Zea mays LOC542749 – Annexin

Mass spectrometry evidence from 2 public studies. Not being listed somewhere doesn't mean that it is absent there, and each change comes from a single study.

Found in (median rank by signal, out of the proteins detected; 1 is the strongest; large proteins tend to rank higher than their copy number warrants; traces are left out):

callus | #580 of 1400 (1 study)
leaf | #740 of 1500 (1 study)
embryo | #800 of 1700 (1 study)

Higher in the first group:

callus induced from immature embryo (one month) vs immature embryo [callus induced in culture from immature zygotic embryos of maize Tuxpeño VS-535 vs immature zygotic embryos of maize Tuxpeño VS-535]: 1.7-fold (n=3)
mature embryo vs immature embryo [mature zygotic embryos of maize Tuxpeño VS-535 vs immature zygotic embryos of maize Tuxpeño VS-535]: 2-fold (n=3)
PEG osmotic stress vs control in tolerant line [leaves of popcorn maize seedlings of the osmotic-tolerant inbred line 1824-2]: 3.6-fold (n=3)
PEG osmotic stress vs control in sensitive line [leaves of popcorn maize seedlings of the osmotic-sensitive inbred line 1877-3]: 9.6-fold (n=3)